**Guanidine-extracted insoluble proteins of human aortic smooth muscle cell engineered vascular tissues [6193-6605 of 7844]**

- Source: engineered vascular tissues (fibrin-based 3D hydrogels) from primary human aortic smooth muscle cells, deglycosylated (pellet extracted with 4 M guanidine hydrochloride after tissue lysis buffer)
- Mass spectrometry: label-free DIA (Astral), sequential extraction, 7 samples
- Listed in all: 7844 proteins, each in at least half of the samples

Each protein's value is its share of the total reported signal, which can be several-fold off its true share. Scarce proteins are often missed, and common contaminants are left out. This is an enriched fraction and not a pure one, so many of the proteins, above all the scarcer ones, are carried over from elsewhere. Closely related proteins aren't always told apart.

| symbol | share (ppm) | seen in | known location |
| --- | --- | --- | --- |
| MCC | 3.4 | 6/7 | cell membrane and cell projection |
| NUBP1 | 3.4 | 7/7 | cytoplasm and nucleus |
| PRKAG2 | 3.4 | 7/7 |  |
| FADS3 | 3.4 | 7/7 | endoplasmic reticulum |
| GPR137B | 3.4 | 7/7 | lysosome |
| SNX14 | 3.4 | 7/7 | lysosome and late endosome membrane |
| SNX19 | 3.4 | 7/7 | early endosome membrane and cytoplasmic vesicle membrane |
| CNTROB | 3.4 | 7/7 | cytoplasm and cytoskeleton |
| DNAJB14 | 3.4 | 7/7 | endoplasmic reticulum and nucleus |
| RGS3 | 3.4 | 6/7 | cytoplasm and nucleus |
| LRMDA | 3.4 | 6/7 |  |
| MT-ND4 | 3.4 | 7/7 | mitochondrion |
| TXNL4A | 3.4 | 5/7 | nucleus |
| CDK6 | 3.4 | 7/7 | cytoplasm and nucleus |
| SPPL2B | 3.4 | 7/7 | cell membrane and Golgi |
| NOM1 | 3.4 | 7/7 | nucleus and nucleolus |
| COG8 | 3.4 | 6/7 | Golgi |
| IPO8 | 3.4 | 7/7 | cytoplasm and nucleus |
| POLG2 | 3.4 | 6/7 | mitochondrion |
| WDSUB1 | 3.4 | 7/7 |  |
| ZBTB45 | 3.4 | 7/7 | nucleus |
| DLC1 | 3.4 | 7/7 | cytoplasm and cell junction |
| BCLAF3 | 3.4 | 7/7 | mitochondrion |
| NAALADL2 | 3.4 | 6/7 | membrane |
| TAF7 | 3.4 | 6/7 | nucleus |
| SLC41A3 | 3.4 | 5/7 | mitochondrion |
| RPL26L1 | 3.4 | 6/7 |  |
| TTC4 | 3.4 | 7/7 | nucleus and nucleoplasm |
| CCNL1 | 3.4 | 7/7 | nucleus and nucleoplasm |
| SYF2 | 3.4 | 6/7 | nucleus |
| DOCK4 | 3.4 | 6/7 | cell membrane and cell projection |
| TTC39C | 3.4 | 7/7 |  |
| WRAP53 | 3.4 | 7/7 | nucleus and cajal body |
| APOBEC3G | 3.4 | 7/7 | cytoplasm and nucleus |
| CAMLG | 3.4 | 7/7 | endoplasmic reticulum |
| NHEJ1 | 3.4 | 7/7 | nucleus and chromosome |
| KAT6A | 3.4 | 7/7 | nucleus and nucleolus |
| UQCRB | 3.4 | 6/7 | mitochondrion |
| RNF41 | 3.4 | 7/7 |  |
| MSL1 | 3.4 | 6/7 | nucleus and nucleoplasm |
| RCBTB2 | 3.4 | 7/7 | cytoplasmic vesicle and secretory vesicle |
| MAN2A2 | 3.4 | 6/7 | Golgi |
| DCAF11 | 3.4 | 7/7 |  |
| NPHP3 | 3.4 | 7/7 | cell projection and cilium |
| VPS13D | 3.4 | 7/7 |  |
| TNRC6B | 3.4 | 7/7 | cytoplasm and p-body |
| ALS2 | 3.4 | 7/7 |  |
| SYS1 | 3.4 | 6/7 | Golgi |
| CCNT2 | 3.4 | 7/7 | cytoplasm and perinuclear region |
| PAN3 | 3.4 | 7/7 | cytoplasm and p-body |
| CRIM1 | 3.3 | 7/7 | secreted and cell membrane |
| STK11 | 3.3 | 6/7 | nucleus and cytoplasm |
| ADCY3 | 3.3 | 6/7 | cell membrane and cytoplasm |
| MED6 | 3.3 | 7/7 | nucleus |
| FLCN | 3.3 | 7/7 | lysosome and cytoplasm |
| TUBGCP6 | 3.3 | 7/7 | cytoplasm and cytoskeleton |
| HEG1 | 3.3 | 5/7 | cell membrane and cell junction |
| USP28 | 3.3 | 7/7 | nucleus and nucleoplasm |
| IL17RA | 3.3 | 6/7 | cell membrane and secreted |
| NEO1 | 3.3 | 6/7 | cell membrane |
| WDTC1 | 3.3 | 7/7 |  |
| KDM5B | 3.3 | 7/7 | nucleus |
| NKIRAS1 | 3.3 | 7/7 | cytoplasm |
| VMA22 | 3.3 | 7/7 | endosome and lysosome |
| ADCY9 | 3.3 | 7/7 | cell membrane |
| USP32 | 3.3 | 7/7 | Golgi |
| MRPL18 | 3.3 | 6/7 | mitochondrion |
| NR4A2 | 3.3 | 6/7 | cytoplasm and nucleus |
| NCOA4 | 3.3 | 5/7 | cytoplasmic vesicle and autophagosome |
| LRRC14 | 3.3 | 7/7 | cytoplasm |
| CEP135 | 3.3 | 7/7 | cytoplasm and cytoskeleton |
| FPGT | 3.3 | 7/7 | cytoplasm |
| AKR7A3 | 3.3 | 6/7 | cytoplasm |
| CLEC16A | 3.3 | 7/7 | endosome membrane and lysosome |
| OXNAD1 | 3.3 | 5/7 |  |
| WDR19 | 3.3 | 7/7 | cell projection and cilium |
| ATG4C | 3.3 | 7/7 | cytoplasm |
| METTL17 | 3.3 | 7/7 | mitochondrion |
| INPP5F | 3.3 | 7/7 | membrane and clathrin-coated pit |
| NRDE2 | 3.3 | 7/7 | nucleus and nucleolus |
| DACT1 | 3.3 | 6/7 | cytoplasm and nucleus |
| BICD1 | 3.3 | 7/7 | Golgi |
| CALCOCO1 | 3.3 | 7/7 | cytoplasm and nucleus |
| IGF1R | 3.3 | 7/7 | cell membrane |
| DYNC2I2 | 3.3 | 6/7 | cytoplasm and cytoskeleton |
| NAF1 | 3.3 | 7/7 | cytoplasm and nucleus |
| TARS3 | 3.3 | 6/7 | cytoplasm and nucleus |
| KLHL21 | 3.3 | 6/7 | cytoplasm and cytoskeleton |
| NDRG4 | 3.3 | 6/7 | cytoplasm and cytosol |
| AVL9 | 3.3 | 7/7 | recycling endosome and membrane |
| SLC25A26 | 3.3 | 5/7 | mitochondrion |
| FAM117B | 3.3 | 7/7 |  |
| TEFM | 3.3 | 7/7 | mitochondrion |
| ENO3 | 3.3 | 7/7 | cytoplasm |
| ATP11A | 3.3 | 6/7 | cell membrane and early endosome |
| MTHFR | 3.3 | 7/7 |  |
| PIGN | 3.3 | 7/7 | endoplasmic reticulum |
| FBH1 | 3.3 | 7/7 | nucleus and chromosome |
| MMRN1 | 3.3 | 6/7 | secreted |
| CLIC2 | 3.3 | 5/7 | cytoplasm and membrane |
| TMEM219 | 3.3 | 7/7 | cell membrane |
| PRMT9 | 3.3 | 7/7 | cytoplasm |
| VPS54 | 3.3 | 6/7 | Golgi and membrane |
| PPP1R37 | 3.3 | 7/7 |  |
| TTF1 | 3.3 | 7/7 | nucleus and nucleolus |
| CNOT4 | 3.3 | 7/7 | cytoplasm and nucleus |
| HIP1R | 3.3 | 7/7 | cytoplasm and perinuclear region |
| ADAMTS13 | 3.3 | 6/7 | secreted |
| ERCC6 | 3.3 | 7/7 | nucleus and chromosome |
| PDE7B | 3.3 | 7/7 |  |
| VPS50 | 3.3 | 7/7 | recycling endosome and membrane |
| ALG6 | 3.3 | 7/7 | endoplasmic reticulum |
| NUP42 | 3.3 | 6/7 | nucleus and nuclear pore complex |
| UBE2V2 | 3.2 | 4/7 |  |
| ANKRD44 | 3.2 | 7/7 |  |
| GARRE1 | 3.2 | 6/7 | cytoplasm and p-body |
| ALKBH8 | 3.2 | 7/7 | cytoplasm and nucleus |
| RPIA | 3.2 | 4/7 |  |
| BLOC1S6 | 3.2 | 7/7 | cytoplasm and membrane |
| REEP3 | 3.2 | 7/7 | endoplasmic reticulum |
| WRAP73 | 3.2 | 7/7 | cytoplasm and cytoskeleton |
| PCGF6 | 3.2 | 7/7 | nucleus |
| PCIF1 | 3.2 | 6/7 | nucleus |
| CCDC137 | 3.2 | 6/7 | chromosome |
| MYO10 | 3.2 | 7/7 | cytoplasm and cytosol |
| BAZ2A | 3.2 | 7/7 | nucleus and nucleolus |
| YIPF1 | 3.2 | 5/7 | Golgi and late endosome membrane |
| TRIM35 | 3.2 | 6/7 | cytoplasm and nucleus |
| COQ5 | 3.2 | 7/7 | mitochondrion |
| LEO1 | 3.2 | 7/7 | nucleus |
| DUS2 | 3.2 | 7/7 | cytoplasm and endoplasmic reticulum |
| CDH13 | 3.2 | 7/7 | cell membrane and cytoplasm |
| SLC25A19 | 3.2 | 7/7 | mitochondrion |
| EXOG | 3.2 | 7/7 | mitochondrion |
| ZNF358 | 3.2 | 6/7 | nucleus |
| MBLAC2 | 3.2 | 7/7 | endoplasmic reticulum and cell membrane |
| PHYHD1 | 3.2 | 7/7 |  |
| DTD1 | 3.2 | 7/7 | nucleus and cytoplasm |
| RXRB | 3.2 | 7/7 | nucleus and cytoplasm |
| EZH1 | 3.2 | 7/7 | nucleus |
| URGCP | 3.2 | 7/7 | cytoplasm and nucleus |
| EZH2 | 3.2 | 6/7 | nucleus |
| SRF | 3.2 | 6/7 | nucleus |
| ITGB3 | 3.2 | 7/7 | cell membrane and cell projection |
| TRAPPC14 | 3.2 | 6/7 | cytoplasm and cytoskeleton |
| PKIG | 3.2 | 7/7 |  |
| GHITM | 3.2 | 6/7 | mitochondrion |
| PAIP2 | 3.2 | 5/7 | cytoplasm |
| ANKRD27 | 3.2 | 7/7 | early endosome and late endosome |
| VANGL1 | 3.2 | 7/7 | cell membrane |
| FURIN | 3.2 | 7/7 | Golgi and cell membrane |
| CLSTN1 | 3.2 | 6/7 | postsynaptic cell membrane and endoplasmic reticulum |
| TMEM9 | 3.2 | 7/7 | lysosome and late endosome membrane |
| SMAD2 | 3.2 | 7/7 | cytoplasm and nucleus |
| ZNF292 | 3.2 | 7/7 | nucleus |
| MGME1 | 3.2 | 7/7 | mitochondrion |
| NFAT5 | 3.2 | 7/7 | nucleus and cytoplasm |
| MOB3A | 3.2 | 7/7 |  |
| TSC22D2 | 3.2 | 6/7 |  |
| STAT5A | 3.2 | 7/7 | cytoplasm and nucleus |
| DOP1B | 3.2 | 7/7 | early endosome membrane and Golgi |
| SEPSECS | 3.2 | 7/7 | cytoplasm |
| SYT1 | 3.2 | 6/7 | cytoplasmic vesicle and secretory vesicle membrane |
| SENP5 | 3.2 | 7/7 | nucleus and nucleolus |
| CLIP4 | 3.2 | 5/7 |  |
| ADAM15 | 3.2 | 7/7 | endomembrane system and cell junction |
| UBQLN4 | 3.2 | 6/7 | nucleus and cytoplasm |
| NT5C3B | 3.2 | 7/7 | cytoplasm |
| CBL | 3.2 | 7/7 | cytoplasm and cell membrane |
| RASAL2 | 3.2 | 7/7 |  |
| GTPBP3 | 3.1 | 7/7 | mitochondrion and cytoplasm |
| YRDC | 3.1 | 7/7 | cytoplasm and mitochondrion |
| PLBD1 | 3.1 | 7/7 | lysosome |
| FASTKD1 | 3.1 | 6/7 | mitochondrion |
| CCDC61 | 3.1 | 7/7 | cytoplasm and cytoskeleton |
| DPH1 | 3.1 | 7/7 | nucleus and cytoplasm |
| SMDT1 | 3.1 | 7/7 | mitochondrion |
| SLC12A6 | 3.1 | 7/7 | cell membrane and basolateral cell membrane |
| AMY1B/AMY1C/AMY1A | 3.1 | 7/7 | secreted |
| GPATCH1 | 3.1 | 7/7 |  |
| PCDHGA11 | 3.1 | 7/7 | cell membrane |
| GMEB1 | 3.1 | 7/7 | nucleus and cytoplasm |
| GALNT6 | 3.1 | 6/7 | Golgi |
| STK16 | 3.1 | 4/7 | cytoplasm and perinuclear region |
| IDNK | 3.1 | 7/7 |  |
| SLC33A1 | 3.1 | 7/7 | endoplasmic reticulum |
| LMBRD2 | 3.1 | 7/7 | cell membrane |
| MYO19 | 3.1 | 7/7 | mitochondrion and cytoplasm |
| KCTD3 | 3.1 | 7/7 | cell membrane |
| PEX2 | 3.1 | 6/7 | peroxisome |
| KIF23 | 3.1 | 7/7 | nucleus and cytoplasm |
| PARL | 3.1 | 7/7 | mitochondrion and nucleus |
| PYGO2 | 3.1 | 7/7 | nucleus |
| WASHC2C | 3.1 | 7/7 | early endosome membrane and cell membrane |
| BCL2L1 | 3.1 | 6/7 | mitochondrion and cytoplasmic vesicle |
| FOXRED2 | 3.1 | 7/7 | endoplasmic reticulum |
| KBTBD2 | 3.1 | 7/7 |  |
| CYTH1 | 3.1 | 6/7 | cell membrane and cytoplasm |
| TTPAL | 3.1 | 7/7 |  |
| MBLAC1 | 3.1 | 6/7 | cytoplasm and cytosol |
| ZER1 | 3.1 | 7/7 |  |
| ANGPT1 | 3.1 | 7/7 | secreted |
| GGA3 | 3.1 | 7/7 | Golgi and endosome membrane |
| PSME4 | 3.1 | 7/7 | cytoplasm and cytosol |
| GDPD3 | 3.1 | 5/7 | membrane and cytoplasm |
| FEZ2 | 3.1 | 7/7 |  |
| MAD2L1BP | 3.1 | 5/7 | nucleus and cytoplasm |
| MICAL3 | 3.1 | 7/7 | cytoplasm and cell cortex |
| NEURL4 | 3.1 | 7/7 | cytoplasm and cytoskeleton |
| TSEN15 | 3.1 | 6/7 | nucleus and nucleolus |
| ZNF14 | 3.1 | 7/7 | nucleus |
| RNASEH2B | 3.1 | 6/7 | nucleus |
| HELZ | 3.1 | 7/7 | nucleus |
| DPP8 | 3.1 | 7/7 | cytoplasm |
| ERN1 | 3.1 | 6/7 | endoplasmic reticulum |
| KDM1B | 3.1 | 7/7 | nucleus and chromosome |
| FRS2 | 3.1 | 7/7 | endomembrane system |
| SENP7 | 3.1 | 7/7 | cytoplasm |
| USP3 | 3.1 | 6/7 | nucleus and cytoplasm |
| TMEM67 | 3.1 | 7/7 | cell membrane and endoplasmic reticulum |
| PCDHGB4 | 3.1 | 7/7 | cell membrane |
| XPR1 | 3.1 | 7/7 | cell membrane |
| TMEM245 | 3.1 | 6/7 | membrane |
| ING5 | 3.1 | 7/7 | nucleus and chromosome |
| BRAT1 | 3.1 | 7/7 | nucleus and cytoplasm |
| RANGRF | 3.1 | 6/7 | nucleus and cytoplasm |
| CCDC51 | 3.1 | 7/7 | mitochondrion |
| UBXN7 | 3.1 | 6/7 | nucleus |
| SLC25A51 | 3.1 | 7/7 | mitochondrion |
| DIS3L2 | 3.1 | 6/7 | cytoplasm and p-body |
| LENG8 | 3.1 | 7/7 |  |
| PWWP2A | 3.1 | 7/7 | nucleus |
| IRAK3 | 3.1 | 7/7 | cytoplasm and nucleus |
| SENP6 | 3.1 | 7/7 | nucleus |
| TNK2 | 3.1 | 7/7 | cell membrane and nucleus |
| KBTBD6 | 3.1 | 7/7 | cytoplasm and nucleus |
| SYNGR1 | 3.1 | 6/7 | cytoplasmic vesicle and secretory vesicle |
| KRT87P | 3.1 | 4/7 |  |
| FASTK | 3.1 | 7/7 | mitochondrion |
| ATXN7 | 3.1 | 6/7 | nucleus and nucleolus |
| ATF2 | 3.1 | 6/7 | nucleus and cytoplasm |
| SLC35B1 | 3 | 7/7 | endoplasmic reticulum |
| NTAQ1 | 3 | 7/7 | cytoplasm and cytosol |
| ELP6 | 3 | 7/7 | cytoplasm and nucleus |
| MIEF1 | 3 | 7/7 | mitochondrion |
| ATN1 | 3 | 5/7 | nucleus and cytoplasm |
| NAV3 | 3 | 7/7 | nucleus |
| CLIC5 | 3 | 7/7 | Golgi and cytoplasm |
| GOSR1 | 3 | 6/7 | Golgi |
| SERAC1 | 3 | 7/7 | mitochondrion and endoplasmic reticulum |
| PRMT6 | 3 | 6/7 | nucleus |
| PLXNA3 | 3 | 7/7 | cell membrane |
| TNRC18 | 3 | 7/7 |  |
| HIC1 | 3 | 7/7 | nucleus |
| ADAM19 | 3 | 6/7 | membrane |
| STX12 | 3 | 7/7 | endosome membrane and Golgi |
| FAR1 | 3 | 7/7 | peroxisome |
| ZKSCAN4 | 3 | 7/7 | nucleus |
| MECOM | 3 | 7/7 | nucleus and cytoplasm |
| SF3B5 | 3 | 7/7 | nucleus |
| HAUS8 | 3 | 7/7 | cytoplasm and cytoskeleton |
| MORC4 | 3 | 7/7 | nucleus |
| GASK1B | 3 | 6/7 | Golgi |
| FLYWCH1 | 3 | 7/7 | nucleus and chromosome |
| NSUN6 | 3 | 6/7 | cytoplasm |
| FAM76B | 3 | 6/7 | nucleus |
| DHX34 | 3 | 7/7 |  |
| COA3 | 3 | 6/7 | mitochondrion |
| CEBPD | 3 | 5/7 | nucleus |
| HAAO | 3 | 7/7 | cytoplasm and cytosol |
| NSMAF | 3 | 6/7 |  |
| STARD13 | 3 | 7/7 | cytoplasm and membrane |
| RC3H2 | 3 | 7/7 | cytoplasm and p-body |
| IL17D | 3 | 7/7 | secreted |
| MTNAP1 | 3 | 7/7 | mitochondrion |
| CFHR1 | 3 | 5/7 | secreted |
| RPAP2 | 3 | 7/7 | cytoplasm and nucleus |
| CDR2L | 3 | 6/7 |  |
| TAF3 | 3 | 7/7 | nucleus |
| FAM76A | 3 | 6/7 |  |
| ZNF217 | 3 | 7/7 | nucleus |
| CWC25 | 3 | 5/7 | nucleus |
| FARS2 | 3 | 7/7 | mitochondrion |
| SYVN1 | 3 | 7/7 | endoplasmic reticulum |
| ARSK | 3 | 7/7 | secreted and lysosome |
| PUS3 | 3 | 6/7 | nucleus |
| LMOD1 | 3 | 6/7 | cytoplasm and myofibril |
| TAF5 | 3 | 7/7 | nucleus |
| ZNF771 | 3 | 7/7 | nucleus |
| RALGAPA2 | 3 | 7/7 | cytoplasm |
| NAXE | 3 | 6/7 | mitochondrion and secreted |
| TDRD7 | 3 | 7/7 | cytoplasm |
| AADAC | 3 | 6/7 | endoplasmic reticulum and microsome membrane |
| SLC30A6 | 3 | 7/7 | Golgi |
| TMTC1 | 3 | 5/7 | membrane and endoplasmic reticulum |
| FAM3A | 3 | 7/7 | secreted |
| SUZ12 | 3 | 7/7 | nucleus |
| CDYL | 3 | 6/7 | nucleus and chromosome |
| TYW3 | 3 | 6/7 |  |
| LGR4 | 3 | 7/7 | cell membrane |
| TMEM168 | 3 | 7/7 | nucleus |
| CLCN6 | 3 | 7/7 | late endosome membrane |
| PNKD | 3 | 6/7 | cell membrane and mitochondrion |
| SDCCAG8 | 2.9 | 5/7 | cytoplasm and cytoskeleton |
| PRKAR2B | 2.9 | 6/7 | cytoplasm and cell membrane |
| XPA | 2.9 | 6/7 | nucleus |
| SP110 | 2.9 | 7/7 | nucleus |
| MKLN1 | 2.9 | 7/7 | cytoplasm and cytosol |
| PGAP1 | 2.9 | 7/7 | endoplasmic reticulum |
| ERCC1 | 2.9 | 7/7 | nucleus and cytoplasm |
| ZNF276 | 2.9 | 7/7 | nucleus and chromosome |
| ADAM12 | 2.9 | 6/7 | cell membrane and secreted |
| JAM3 | 2.9 | 5/7 | cell membrane and cell junction |
| DPYSL4 | 2.9 | 5/7 | cytoplasm |
| ITFG1 | 2.9 | 7/7 | secreted and membrane |
| DYNC2I1 | 2.9 | 7/7 | cell projection and cilium |
| DR1 | 2.9 | 7/7 | nucleus |
| DPY19L4 | 2.9 | 7/7 | membrane |
| ANLN | 2.9 | 5/7 | nucleus and cytoplasm |
| SEMA5A | 2.9 | 7/7 | membrane |
| NANP | 2.9 | 7/7 |  |
| BRD2 | 2.9 | 6/7 | nucleus and chromosome |
| GXYLT1 | 2.9 | 7/7 | membrane |
| POLRMT | 2.9 | 7/7 | mitochondrion |
| DIRAS1 | 2.9 | 6/7 | cell membrane |
| FRA10AC1 | 2.9 | 6/7 | nucleus |
| TTI1 | 2.9 | 7/7 | cytoplasm |
| CHIC2 | 2.9 | 6/7 | cell membrane and cytoplasmic vesicle |
| SPICE1 | 2.9 | 6/7 | cytoplasm and cytoskeleton |
| B9D2 | 2.9 | 6/7 | cytoplasm and cytoskeleton |
| C1RL | 2.9 | 6/7 | secreted |
| CFHR5 | 2.9 | 7/7 | secreted |
| SMG5 | 2.9 | 7/7 | cytoplasm and nucleus |
| FOSL2 | 2.9 | 7/7 | nucleus |
| MED27 | 2.9 | 7/7 | nucleus |
| WWP2 | 2.9 | 7/7 | nucleus |
| IFRD1 | 2.9 | 6/7 |  |
| SCRN2 | 2.9 | 7/7 |  |
| SCAI | 2.9 | 6/7 | membrane and nucleus |
| ANKRD35 | 2.9 | 7/7 |  |
| COPS7B | 2.9 | 7/7 | cytoplasm and nucleus |
| ZNF564 | 2.9 | 7/7 | nucleus |
| MED24 | 2.9 | 7/7 | nucleus |
| TBX3 | 2.9 | 4/7 | nucleus |
| DIPK1A | 2.9 | 6/7 | endoplasmic reticulum |
| NFYA | 2.9 | 5/7 | nucleus |
| FGF5 | 2.9 | 6/7 | secreted |
| DGKH | 2.9 | 7/7 | cytoplasm and cell membrane |
| ALG3 | 2.9 | 7/7 | endoplasmic reticulum |
| TRAF3IP2 | 2.9 | 7/7 |  |
| IL6 | 2.9 | 4/7 | secreted |
| SMG7 | 2.9 | 7/7 | cytoplasm and nucleus |
| SCAF8 | 2.9 | 6/7 | nucleus |
| ATRAID | 2.9 | 4/7 | nucleus and cell membrane |
| UBE2J1 | 2.9 | 7/7 | endoplasmic reticulum |
| RCOR3 | 2.9 | 7/7 | nucleus |
| DPH6 | 2.9 | 7/7 |  |
| SEL1L3 | 2.9 | 7/7 | membrane |
| CHKB | 2.9 | 7/7 |  |
| SEMA3A | 2.8 | 7/7 | secreted |
| AP4E1 | 2.8 | 7/7 | Golgi |
| SLC6A6 | 2.8 | 7/7 | cell membrane |
| ZNF445 | 2.8 | 7/7 | nucleus |
| MTMR12 | 2.8 | 7/7 | cytoplasm and sarcoplasmic reticulum |
| KIF21A | 2.8 | 7/7 | cytoplasm and cytoskeleton |
| STK32C | 2.8 | 7/7 |  |
| STX10 | 2.8 | 7/7 | Golgi |
| BCOR | 2.8 | 7/7 | nucleus |
| TMEM109 | 2.8 | 6/7 | nucleus and endoplasmic reticulum |
| UQCC3 | 2.8 | 6/7 | mitochondrion |
| CFAP36 | 2.8 | 6/7 | nucleus and cytoplasm |
| MMP24OS | 2.8 | 7/7 |  |
| SPATA2 | 2.8 | 7/7 | cytoplasm and nucleus |
| SMIM20 | 2.8 | 4/7 | mitochondrion and secreted |
| GPHN | 2.8 | 6/7 | postsynaptic cell membrane and cell membrane |
| SLC9A9 | 2.8 | 6/7 | late endosome membrane and early endosome membrane |
| ZNF563 | 2.8 | 7/7 | nucleus |
| IREB2 | 2.8 | 7/7 | cytoplasm |
| C2CD5 | 2.8 | 6/7 | cytoplasmic vesicle membrane and cytoplasm |
| DNAJC19 | 2.8 | 5/7 | mitochondrion |
| STS | 2.8 | 7/7 | cytoplasmic vesicle and secretory vesicle |
| DOCK10 | 2.8 | 7/7 | nucleus and cytoplasm |
| KPTN | 2.8 | 7/7 | lysosome and cell projection |
| MTRR | 2.8 | 6/7 | cytoplasm |
| MAPKBP1 | 2.8 | 7/7 | cytoplasm and nucleus |
| GFER | 2.8 | 6/7 | mitochondrion and cytoplasm |
| RCCD1 | 2.8 | 6/7 | chromosome |
| SELENOS | 2.8 | 7/7 | endoplasmic reticulum and cytoplasm |
| CEP76 | 2.8 | 6/7 | cytoplasm and cytoskeleton |
| DYNC2LI1 | 2.8 | 6/7 | Golgi and cytoplasm |
| LIN54 | 2.8 | 7/7 | nucleus |
| GOLGA1 | 2.8 | 7/7 | Golgi and cytoplasmic vesicle |
| DSE | 2.8 | 7/7 | endoplasmic reticulum and Golgi |
| ATR | 2.8 | 6/7 | nucleus and chromosome |
| STX2 | 2.8 | 7/7 | membrane |
| NOL3 | 2.8 | 6/7 | nucleus and nucleolus |
| ADAM23 | 2.8 | 6/7 | cell membrane and secreted |
| CLASRP | 2.8 | 7/7 | nucleus |
| TWIST1 | 2.8 | 5/7 | nucleus |
| NR1H2 | 2.8 | 5/7 | nucleus |
| NOTCH1 | 2.8 | 7/7 | cell membrane and late endosome membrane |
| NPRL3 | 2.8 | 7/7 | lysosome |
| DHX32 | 2.8 | 7/7 | nucleus and mitochondrion |
| HBP1 | 2.8 | 7/7 | nucleus |
| LMO4 | 2.8 | 6/7 |  |
| CD58 | 2.8 | 6/7 | cell membrane |
| BCL6 | 2.8 | 7/7 | nucleus |
| ODF2 | 2.8 | 6/7 | cytoplasm and cytoskeleton |
| MBTPS1 | 2.8 | 6/7 | endoplasmic reticulum and Golgi |
| DLGAP4 | 2.8 | 6/7 | membrane |
| HPS4 | 2.8 | 5/7 |  |
| FAM171A1 | 2.8 | 7/7 | cell membrane |
| SUOX | 2.8 | 6/7 | mitochondrion |